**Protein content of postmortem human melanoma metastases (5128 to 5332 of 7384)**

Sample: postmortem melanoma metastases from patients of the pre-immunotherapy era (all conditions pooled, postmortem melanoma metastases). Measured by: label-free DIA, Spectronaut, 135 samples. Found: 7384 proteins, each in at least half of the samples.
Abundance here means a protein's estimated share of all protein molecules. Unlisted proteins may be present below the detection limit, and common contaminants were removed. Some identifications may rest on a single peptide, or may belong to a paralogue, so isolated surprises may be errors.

E3 ubiquitin-protein transferase RMND5A (RMND5A): 20 ppm, found in 129 of 135; Chromodomain-helicase-DNA-binding protein 1 (CHD1): 20 ppm, found in 109 of 135; Transducin beta-like protein 3 (TBL3): 20 ppm, found in 133 of 135; U3 small nucleolar RNA-associated protein 15 homolog (UTP15): 20 ppm, found in 130 of 135; Serine/threonine-protein phosphatase 4 regulatory subunit 2 (PPP4R2): 20 ppm, found in 134 of 135; Caspase-6 (CASP6): 20 ppm, found in 134 of 135; Tripartite motif-containing protein 3 (TRIM3): 20 ppm, found in 128 of 135; Pro-interleukin-16 (IL16): 20 ppm, found in 127 of 135; THO complex subunit 7 (THOC7): 20 ppm, found in 133 of 135; PH-interacting protein (PHIP): 20 ppm, found in 122 of 135; CCR4-NOT transcription complex subunit 10 (CNOT10): 20 ppm, found in 130 of 135; RNA guanine-N7 methyltransferase activating subunit (RAMAC): 20 ppm, found in 99 of 135; Probable RNA-binding protein EIF1AD (EIF1AD): 20 ppm, found in 118 of 135; DNL-type zinc finger protein (DNLZ): 20 ppm, found in 109 of 135; Survival motor neuron protein (SMN1): 20 ppm, found in 119 of 135.
PRKC apoptosis WT1 regulator protein (PAWR): 20 ppm, found in 123 of 135; Carboxypeptidase N catalytic chain (CPN1): 20 ppm, found in 97 of 135; Importin-11 (IPO11): 20 ppm, found in 131 of 135; Condensin complex subunit 3 (NCAPG): 20 ppm, found in 113 of 135; FAD-linked sulfhydryl oxidase ALR (GFER): 20 ppm, found in 121 of 135; Transcriptional adapter 3 (TADA3): 20 ppm, found in 106 of 135; Monoglyceride lipase (MGLL): 20 ppm, found in 134 of 135; Serpin B7 (SERPINB7): 20 ppm, found in 116 of 135; Zinc finger CCCH domain-containing protein 4 (ZC3H4): 20 ppm, found in 129 of 135; Ankyrin repeat and LEM domain-containing protein 2 (ANKLE2): 20 ppm, found in 126 of 135; RNA-binding motif, single-stranded-interacting protein 3 (RBMS3): 20 ppm, found in 104 of 135; E3 ubiquitin-protein ligase TRIM65 (TRIM65): 20 ppm, found in 113 of 135; Beta-galactoside alpha-2,6-sialyltransferase 1 (ST6GAL1): 19 ppm, found in 90 of 135; Schlafen family member 5 (SLFN5): 19 ppm, found in 134 of 135; Ras-related protein Rab-40C (RAB40C): 19 ppm, found in 120 of 135.
Tyrosine-protein phosphatase non-receptor type substrate 1 (SIRPA): 19 ppm, found in 133 of 135; Actin nucleation-promoting factor WAS (WAS): 19 ppm, found in 124 of 135; Protein ARK2N (ARK2N): 19 ppm, found in 114 of 135; START domain-containing protein 10 (STARD10): 19 ppm, found in 96 of 135; Large ribosomal subunit protein uL4m (MRPL4): 19 ppm, found in 127 of 135; Trafficking protein particle complex subunit 11 (TRAPPC11): 19 ppm, found in 134 of 135; Lysosomal thioesterase PPT2 (PPT2): 19 ppm, found in 106 of 135; La-related protein 4 (LARP4): 19 ppm, found in 131 of 135; Blood group Rh(CE) polypeptide (RHCE/RHD): 19 ppm, found in 110 of 135; Dimethyladenosine transferase (DIMT1): 19 ppm, found in 124 of 135; Protein CMSS1 (CMSS1): 19 ppm, found in 113 of 135; Endoribonuclease Dicer (DICER1): 19 ppm, found in 124 of 135; Regulation of nuclear pre-mRNA domain-containing protein 2 (RPRD2): 19 ppm, found in 126 of 135; Solute carrier family 41 member 3 (SLC41A3): 19 ppm, found in 122 of 135; Mediator of RNA polymerase II transcription subunit 14 (MED14): 19 ppm, found in 108 of 135.
Sphingosine 1-phosphate receptor 2 (S1PR2): 19 ppm, found in 121 of 135; Prostaglandin G/H synthase 1 (PTGS1): 19 ppm, found in 108 of 135; Uncharacterized protein C11orf98 (C11orf98): 19 ppm, found in 96 of 135; Phospholipid-transporting ATPase IH (ATP11A): 19 ppm, found in 126 of 135; F-box/LRR-repeat protein 12 (FBXL12): 19 ppm, found in 75 of 135; Magnesium-dependent phosphatase 1 (MDP1): 19 ppm, found in 130 of 135; Zinc finger HIT domain-containing protein 2 (ZNHIT2): 19 ppm, found in 108 of 135; Solute carrier family 12 member 7 (SLC12A7): 19 ppm, found in 120 of 135; Checkpoint protein HUS1 (HUS1): 19 ppm, found in 105 of 135; NF-kappa-B inhibitor epsilon (NFKBIE): 19 ppm, found in 128 of 135; Testis-expressed protein 10 (TEX10): 19 ppm, found in 132 of 135; ABC-type organic anion transporter ABCA8 (ABCA8): 19 ppm, found in 88 of 135; G-protein-signaling modulator 1 (GPSM1): 19 ppm, found in 104 of 135; Ribosomal protein S6 kinase alpha-1 (RPS6KA1): 19 ppm, found in 126 of 135; tRNA (guanine(27)-N(2))-dimethyltransferase (TRMT1L): 19 ppm, found in 130 of 135.
Leucine-rich repeat and calponin homology domain-containing protein 1 (LRCH1): 19 ppm, found in 120 of 135; Telomere length regulation protein TEL2 homolog (TELO2): 19 ppm, found in 123 of 135; Cyclin-dependent kinase 17 (CDK17): 19 ppm, found in 106 of 135; Small ribosomal subunit protein uS14m (MRPS14): 19 ppm, found in 106 of 135; Protein tweety homolog 3 (TTYH3): 19 ppm, found in 88 of 135; Spindlin-1 (SPIN1): 19 ppm, found in 117 of 135; Cytoplasmic 60S subunit biogenesis factor ZNF622 (ZNF622): 19 ppm, found in 127 of 135; Histone H1.1 (H1-1): 19 ppm, found in 105 of 135; 4-hydroxyphenylpyruvate dioxygenase (HPD): 19 ppm, found in 73 of 135; Apoptotic protease-activating factor 1 (APAF1): 19 ppm, found in 133 of 135; Amyloid beta A4 precursor protein-binding family B member 1-interacting protein (APBB1IP): 19 ppm, found in 110 of 135; Carbohydrate sulfotransferase 14 (CHST14): 19 ppm, found in 111 of 135; Probable ATP-dependent RNA helicase DDX20 (DDX20): 19 ppm, found in 119 of 135; Protein LSM14 homolog B (LSM14B): 19 ppm, found in 113 of 135; 1-phosphatidylinositol 4,5-bisphosphate phosphodiesterase beta-3 (PLCB3): 19 ppm, found in 134 of 135.
Transmembrane protein 131 (TMEM131): 19 ppm, found in 98 of 135; Autophagy protein 5 (ATG5): 19 ppm, found in 134 of 135; LHFPL tetraspan subfamily member 2 protein (LHFPL2): 19 ppm, found in 111 of 135; Kynureninase (KYNU): 19 ppm, found in 110 of 135; 5'-nucleotidase domain-containing protein 2 (NT5DC2): 19 ppm, found in 123 of 135; eEF1A lysine and N-terminal methyltransferase (METTL13): 19 ppm, found in 134 of 135; GRAM domain-containing protein 4 (GRAMD4): 19 ppm, found in 122 of 135; Calcium/calmodulin-dependent protein kinase type II subunit gamma (CAMK2G): 19 ppm; Epimerase family protein SDR39U1 (SDR39U1): 19 ppm, found in 113 of 135; Protein RUFY3 (RUFY3): 19 ppm, found in 118 of 135; 3',5'-cyclic-AMP phosphodiesterase 4B (PDE4B): 19 ppm, found in 119 of 135; Cytohesin-3 (CYTH3): 19 ppm, found in 111 of 135; tRNA-splicing endonuclease subunit Sen34 (TSEN34): 19 ppm, found in 107 of 135; ATP-dependent RNA helicase DDX50 (DDX50): 19 ppm, found in 126 of 135; Cholinesterase (BCHE): 19 ppm, found in 101 of 135.
DNA ligase 1 (LIG1): 19 ppm, found in 119 of 135; DNA polymerase subunit gamma-2 (POLG2): 19 ppm, found in 109 of 135; Polycomb complex protein BMI-1 (BMI1): 19 ppm, found in 112 of 135; Ethanolamine kinase 1 (ETNK1): 19 ppm, found in 106 of 135; Splicing factor, arginine/serine-rich 19 (SCAF1): 19 ppm, found in 123 of 135; tRNA (adenine(58)-N(1))-methyltransferase non-catalytic subunit TRM6 (TRMT6): 19 ppm, found in 127 of 135; GTPase IMAP family member 8 (GIMAP8): 19 ppm, found in 108 of 135; Cdc42 effector protein 1 (CDC42EP1): 19 ppm, found in 117 of 135; TATA box-binding protein-like 1 (TBPL1): 19 ppm, found in 100 of 135; Presenilin-1 (PSEN1): 19 ppm, found in 128 of 135; Large ribosomal subunit protein bL32m (MRPL32): 19 ppm, found in 103 of 135; Ubiquitin conjugation factor E4 B (UBE4B): 19 ppm, found in 133 of 135; Nucleotide sugar transporter SLC35B4 (SLC35B4): 19 ppm, found in 89 of 135; Phosphoinositide 3-kinase adapter protein 1 (PIK3AP1): 19 ppm, found in 103 of 135; Echinoderm microtubule-associated protein-like 1 (EML1): 19 ppm, found in 101 of 135.
Ubiquitin carboxyl-terminal hydrolase 24 (USP24): 19 ppm; Protein phosphatase 1 regulatory subunit 37 (PPP1R37): 19 ppm, found in 102 of 135; Protein IMPACT (IMPACT): 19 ppm; Prostaglandin reductase 3 (PTGR3): 19 ppm, found in 121 of 135; Centrosomal protein of 41 kDa (CEP41): 19 ppm, found in 126 of 135; Mitofusin-1 (MFN1): 19 ppm, found in 128 of 135; BCL2/adenovirus E1B 19 kDa protein-interacting protein 2 (BNIP2): 19 ppm, found in 127 of 135; HEAT repeat-containing protein 5B (HEATR5B): 19 ppm, found in 119 of 135; Rhomboid domain-containing protein 2 (RHBDD2): 19 ppm, found in 117 of 135; Sorting nexin-30 (SNX30): 19 ppm, found in 128 of 135; Antileukoproteinase (SLPI): 19 ppm, found in 103 of 135; Transcription factor Sp3 (SP3): 19 ppm, found in 112 of 135; AT-rich interactive domain-containing protein 1A (ARID1A): 19 ppm, found in 131 of 135; Nuclear cap-binding protein subunit 3 (NCBP3): 19 ppm, found in 118 of 135; Hemicentin-1 (HMCN1): 19 ppm.
Transcription factor MafF (MAFF): 19 ppm, found in 116 of 135; Spermatogenesis-associated serine-rich protein 2 (SPATS2): 19 ppm, found in 121 of 135; Nonsense-mediated mRNA decay factor SMG9 (SMG9): 19 ppm, found in 121 of 135; Transmembrane protein 50A (TMEM50A): 19 ppm, found in 121 of 135; E3 ubiquitin-protein ligase RBBP6 (RBBP6): 19 ppm, found in 114 of 135; Tyrosinase (TYR): 19 ppm, found in 75 of 135; WD repeat-containing protein 70 (WDR70): 19 ppm, found in 117 of 135; SH3 domain-binding glutamic acid-rich-like protein 2 (SH3BGRL2): 19 ppm, found in 126 of 135; Tyrosine-protein kinase ZAP-70 (ZAP70): 19 ppm, found in 87 of 135; Sp110 nuclear body protein (SP110): 19 ppm, found in 114 of 135; tRNA-splicing endonuclease subunit Sen15 (TSEN15): 19 ppm, found in 109 of 135; Serine/threonine-protein kinase Nek6 (NEK6): 19 ppm, found in 103 of 135; Epidermal growth factor-like protein 7 (EGFL7): 19 ppm, found in 119 of 135; RNA-binding protein 33 (RBM33): 19 ppm, found in 100 of 135; Mitochondrial potassium channel (CCDC51): 19 ppm, found in 126 of 135.
Mediator of RNA polymerase II transcription subunit 24 (MED24): 19 ppm, found in 111 of 135; Bis(monoacylglycero)phosphate synthase CLN5 (CLN5): 19 ppm, found in 120 of 135; Inositol-trisphosphate 3-kinase B (ITPKB): 19 ppm, found in 101 of 135; E3 ubiquitin-protein ligase HECTD3 (HECTD3): 19 ppm, found in 134 of 135; Cytospin-B (SPECC1): 19 ppm, found in 98 of 135; Iron-sulfur cluster transfer protein NUBPL (NUBPL): 19 ppm, found in 122 of 135; Tyrosine-protein phosphatase non-receptor type 13 (PTPN13): 19 ppm, found in 84 of 135; UPF0488 protein C8orf33 (C8orf33): 19 ppm, found in 100 of 135; Unconventional prefoldin RPB5 interactor 1 (URI1): 19 ppm, found in 126 of 135; Dedicator of cytokinesis protein 2 (DOCK2): 19 ppm, found in 129 of 135; Biotinidase (BTD): 19 ppm; Protein phosphatase PTC7 homolog (PPTC7): 19 ppm, found in 95 of 135; SWI/SNF complex subunit SMARCC1 (SMARCC1): 19 ppm, found in 130 of 135; Rho GTPase-activating protein 31 (ARHGAP31): 19 ppm, found in 115 of 135; Heat shock protein beta-8 (HSPB8): 19 ppm, found in 82 of 135.
Multimerin-2 (MMRN2): 19 ppm, found in 118 of 135; Immunoglobulin heavy variable 3-72 (IGHV3-72): 19 ppm, found in 134 of 135; Non-structural maintenance of chromosomes element 1 homolog (NSMCE1): 19 ppm, found in 105 of 135; Prostamide/prostaglandin F synthase (PRXL2B): 19 ppm, found in 122 of 135; Sentrin-specific protease 3 (SENP3): 19 ppm, found in 123 of 135; U4/U6.U5 small nuclear ribonucleoprotein 27 kDa protein (SNRNP27): 19 ppm, found in 97 of 135; Copper homeostasis protein cutC homolog (CUTC): 19 ppm, found in 129 of 135; Inositol polyphosphate 5-phosphatase OCRL (OCRL): 19 ppm, found in 130 of 135; Ribosomal oxygenase 2 (RIOX2): 19 ppm, found in 112 of 135; Phosphatidylinositol 4-phosphate 5-kinase type-1 gamma (PIP5K1C): 19 ppm, found in 110 of 135; Disintegrin and metalloproteinase domain-containing protein 9 (ADAM9): 19 ppm, found in 129 of 135; Nitric oxide synthase-interacting protein (NOSIP): 19 ppm, found in 125 of 135; Cyclin-dependent kinase 4 (CDK4): 19 ppm, found in 120 of 135; Protein cereblon (CRBN): 19 ppm, found in 125 of 135; Solute carrier family 25 member 32 (SLC25A32): 19 ppm, found in 113 of 135.
Tight junction-associated protein 1 (TJAP1): 19 ppm, found in 122 of 135; Dol-P-Man:Man(7)GlcNAc(2)-PP-Dol alpha-1,6-mannosyltransferase (ALG12): 19 ppm, found in 119 of 135; Death domain-containing protein CRADD (CRADD): 19 ppm, found in 115 of 135; 3-phosphoinositide-dependent protein kinase 1 (PDPK1): 19 ppm, found in 129 of 135; Multivesicular body subunit 12A (MVB12A): 19 ppm, found in 124 of 135; Phenazine biosynthesis-like domain-containing protein (PBLD): 19 ppm, found in 128 of 135; Beta-1,4-glucuronyltransferase 1 (B4GAT1): 19 ppm, found in 106 of 135; Importin-13 (IPO13): 19 ppm, found in 119 of 135; M-phase phosphoprotein 6 (MPHOSPH6): 19 ppm, found in 96 of 135; Uncharacterized protein KIAA2013 (KIAA2013): 19 ppm, found in 128 of 135; tRNA (guanine(37)-N(1))-methyltransferase (TRMT5): 19 ppm, found in 122 of 135; ADP-ribosylation factor-like protein 6-interacting protein 6 (ARL6IP6): 19 ppm, found in 78 of 135; Large ribosomal subunit protein mL42 (MRPL42): 19 ppm, found in 118 of 135; Methionine synthase reductase (MTRR): 19 ppm, found in 102 of 135; Supervillin (SVIL): 19 ppm, found in 132 of 135.
Caspase recruitment domain-containing protein 19 (CARD19): 18 ppm, found in 128 of 135; Mediator of RNA polymerase II transcription subunit 18 (MED18): 18 ppm, found in 90 of 135; Death-associated protein kinase 3 (DAPK3): 18 ppm, found in 90 of 135; Serine/threonine-protein phosphatase 1 regulatory subunit 10 (PPP1R10): 18 ppm, found in 127 of 135; Arf-GAP with SH3 domain, ANK repeat and PH domain-containing protein 2 (ASAP2): 18 ppm, found in 124 of 135; Mitochondrial fission regulator 1-like (MTFR1L): 18 ppm, found in 126 of 135; Golgi integral membrane protein 4 (GOLIM4): 18 ppm; Midkine (MDK): 18 ppm, found in 99 of 135; THAP domain-containing protein 2 (THAP2): 18 ppm, found in 68 of 135; Cap-specific mRNA (nucleoside-2'-O-)-methyltransferase 1 (CMTR1): 18 ppm, found in 133 of 135; Nuclear receptor 2C2-associated protein (NR2C2AP): 18 ppm, found in 118 of 135; Neurofilament light polypeptide (NEFL): 18 ppm, found in 84 of 135; DNA-directed RNA polymerase I subunit RPA2 (POLR1B): 18 ppm, found in 126 of 135; Ribosome assembly protein METTL17, mitochondrial (METTL17): 18 ppm, found in 96 of 135; MAP/microtubule affinity-regulating kinase 3 (MARK3): 18 ppm, found in 128 of 135.
Protein prenyltransferase alpha subunit repeat-containing protein 1 (PTAR1): 18 ppm, found in 111 of 135; Girdin (CCDC88A): 18 ppm, found in 131 of 135; Serine/threonine-protein kinase D3 (PRKD3): 18 ppm, found in 130 of 135; Erbin (ERBIN): 18 ppm; Mitochondrial inner membrane protein Mpv17 (MPV17): 18 ppm, found in 103 of 135; Glutathione hydrolase 7 (GGT7): 18 ppm, found in 120 of 135; NEDD4-like E3 ubiquitin-protein ligase WWP2 (WWP2): 18 ppm, found in 127 of 135; Membrane protein BRI3 (BRI3): 18 ppm, found in 117 of 135; DNA repair protein XRCC4 (XRCC4): 18 ppm, found in 127 of 135; Tyrosine-protein kinase HCK (HCK): 18 ppm, found in 120 of 135.